# PI16 Peptidase inhibitor 16 in Homo sapiens

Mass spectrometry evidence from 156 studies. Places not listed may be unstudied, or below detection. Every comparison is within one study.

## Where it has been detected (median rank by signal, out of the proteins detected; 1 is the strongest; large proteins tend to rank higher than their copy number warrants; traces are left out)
* amniotic fluid	#190 of 1700 (2 studies, 170 to 220)
* IVF culture medium	#47 of 88 (1 study)
* urine	#180 of 900 (13 studies, middle half 120 to 400)
* cerebrospinal fluid	#250 of 760 (26 studies, middle half 200 to 360)
* lymph node perfusate	#350 of 1500 (1 study)
* blood plasma	#240 of 480 (24 studies, middle half 210 to 280)
* blood serum	#250 of 440 (9 studies, middle half 230 to 270)
* surgical drain fluid	#520 of 1700 (1 study)
* anus	#710 of 2600 (1 study)
* follicular fluid	#460 of 980 (1 study)
* synovial fluid	#340 of 490 (1 study)
* aqueous humor	#440 of 780 (5 studies, 250 to 640)
* cardiac microtissues	#1100 of 2800 (1 study)
* drain fluid	#830 of 1500 (1 study)
* right atrial appendage	#1400 of 3900 (1 study)
* left atrium	#1700 of 5300 (1 study)
* dermal interstitial fluid	#880 of 1300 (1 study)
* urinary bladder	#1700 of 4600 (1 study)
* bronchoalveolar lavage fluid	#1200 of 2000 (1 study)
* skin	#1700 of 3400 (5 studies, 330 to 2100)
* subcutaneous adipose tissue	#1700 of 3600 (2 studies, 1100 to 2400)
* breast	#2600 of 7300 (1 study)
* right atrium	#2600 of 5200 (2 studies, 2400 to 2700)
* Jurkat cells	#2800 of 6200 (9 studies, middle half 2300 to 4200)
* CD4+CCR6+ T cells	#2500 of 5000 (1 study)
* olfactory bulb	#2100 of 3300 (1 study)
* white matter	#3000 of 5200 (2 studies, 1700 to 4300)
* craniopharyngioma	#3100 of 5300 (1 study)
* hippocampus	#2900 of 4200 (1 study)
* soleus muscle	#3600 of 5800 (1 study)

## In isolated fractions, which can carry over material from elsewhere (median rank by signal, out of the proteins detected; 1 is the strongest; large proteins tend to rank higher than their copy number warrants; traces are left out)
* dermal fibroblasts, culture medium	#52 of 340 (2 studies, 36 to 68)
* Jurkat cells, SMA-resistant membranes	#120 of 1500 (1 study)
* adipose-derived mesenchymal stromal cells, culture medium	#130 of 860 (3 studies, 30 to 1300)
* amniotic fluid, depleted of abundant proteins (Homo sapiens with Human cytomegalovirus)	#160 of 960 (1 study)
* blood serum, depleted of abundant proteins	#170 of 1100 (5 studies, 120 to 180)
* blood plasma, perchloric acid-soluble fraction	#130 of 660 (1 study)
* blood plasma, depleted of abundant proteins	#170 of 1000 (12 studies, middle half 120 to 180)
* urine, extracellular vesicles	#270 of 1700 (2 studies, 180 to 360)
* primary NK cells, extracellular vesicles	#320 of 1700 (1 study)
* ASC52telo cells, extracellular vesicles	#500 of 3700 (1 study)
* white matter, extracellular vesicles	#970 of 3500 (1 study)

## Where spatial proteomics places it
* plasma membrane	SGBS preadipocytes

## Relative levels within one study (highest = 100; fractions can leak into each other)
* COG-LL-332h cells 100, Jurkat cells 69, CCRF-CEM cells 52, A3 cells 37, down to LC4-1 cells 2
* Jurkat cells 100

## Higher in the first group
* about 26 weeks vs about 20 weeks of gestation [albumin-depleted amniotic fluid from pregnant women]: 1.5x (n=7)
* Alzheimer's disease vs age-matched controls [angular gyrus of human brain, sarkosyl-insoluble fraction]: 1.7x (n=44)
* MIS-C fully recovered vs MIS-C acute stage [blood plasma of children]: 2.5x (n=8)
* 4 months after COVID-19 vs acute phase [serum from human adults depleted of abundant proteins]: 6.2x (n=16)
* Alzheimer's disease (Braak 4-6) vs non-demented controls (Braak 0-3) [frontal cortex tissue homogenates from human donors]: 1.7x (n=30)
* cerebral amyloid angiopathy vs non-demented controls (Braak 0-3) [frontal cortex tissue homogenates from human donors]: 1.8x (n=5)
* TGF-β1 vs untreated [conditioned medium of human LX-2 hepatic stellate cell line]: quantified only in TGF-β1 (n=4)
* semantic dementia vs non-demented controls [laser-microdissected grey matter of temporal cortex from human post-mortem brain]: 3.6x (n=22)
* laminar shear stress vs static [human umbilical vein endothelial cells (HUVEC) cultured under flow or static conditions]: 14x (n=4)
* laminar vs oscillatory shear stress [human umbilical vein endothelial cells (HUVEC) cultured under flow or static conditions]: 11x (n=4)
* CKD stage 3 vs healthy controls [urine of adult people]: 3.1x (n=6)
* recipients 4 weeks after transplantation vs donors before transplantation [urine of people in living kidney transplantation]: 3.8x (n=23)
* recipients 1 year after transplantation vs donors before transplantation [urine of people in living kidney transplantation]: 8.7x (n=4)
* reconditioning with whole blood vs decellularized [tissue-engineered human veins]: 2.5x (n=15)

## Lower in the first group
* biliary atresia vs healthy controls [blood plasma of infants]: 2x (n=9)
* COVID-19 pneumonia vs healthy donors [Top14 abundant-protein-depleted blood plasma from adult humans]: 4.6x (n=10)
* MIS-C acute stage vs febrile viral infection [blood plasma of children]: 1.7x (n=16)
* dilated cardiomyopathy vs healthy controls [blood plasma of adult humans depleted of 14 abundant proteins]: 1.7x (n=25)
* rare dermatological genetic disease patients vs control patients [blood plasma from adult human patients with a rare dermatological genetic disease vs blood plasma from adult human control patients]: 2.1x (n=5)
* pulmonary arterial hypertension vs healthy control [blood plasma from adult humans]: 1.6x (n=76)
* COVID-19 patients vs healthy controls [high-abundance-protein-depleted serum from adult humans]: 1.7x (n=7)
* 12 months of age vs 3 months of age [serum from infants in a mother-infant cohort]: 3.4x (n=22)
* triple-negative breast tumor vs matched adjacent non-tumor tissue [surgically resected breast tissue from patients with triple-negative breast cancer]: 6.4x (n=9)
* 1% blood spike-in vs no blood [cerebrospinal fluid from human donors]: 100x (n=4)
* P2 + P5 peptides vs untreated [secreted proteins in serum-free culture supernatant of primary human dermal fibroblasts]: 2.1x (n=3)
* rosiglitazone vs solvent control [adipocytes differentiated in culture from stromal vascular fraction cells of human subcutaneous adipose tissue]: 13x (n=7)
* iPSC 201B7 vs parental dermal fibroblasts [human induced pluripotent stem cells 201B7 vs human dermal fibroblasts HDF1388 in culture]: quantified only in Fibroblasts (n=3)
* large cell carcinoma vs adenocarcinoma [early-stage non-small cell lung cancer tumours]: 1.3x (n=22)
* 2 days after wounding vs 1 day after wounding [full-thickness skin biopsies from leg wounds of healthy older adults]: 2.6x (n=14)
* 7 days after wounding vs 1 day after wounding [full-thickness skin biopsies from leg wounds of healthy older adults]: 3.6x (n=14)

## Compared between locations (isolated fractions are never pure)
* density fraction 4 (endo-lysosomal-enriched EVs) vs fraction 1 (plasma membrane-enriched EVs) [extracellular vesicles isolated by density gradient from postmortem brain tissue of individuals with Alzheimer's disease]: 3.2x lower (n=8)
* membrane/organelle fraction vs cytosol, resting cells [Homo sapiens CD4+ T cells]: 4.1x higher (n=3)
* extracellular vesicles vs input CSF [Homo sapiens cerebrospinal fluid]: 6.7x lower (n=2, technical repeats)
* left atrium vs left ventricle [human heart tissue biopsies from patients undergoing mitral valve surgery]: 12x higher (n=3)
* RS4;11 B-ALL cells vs EBV B lymphoblastoid cells [Homo sapiens cell surface]: quantified only in RS4;11 (n=3)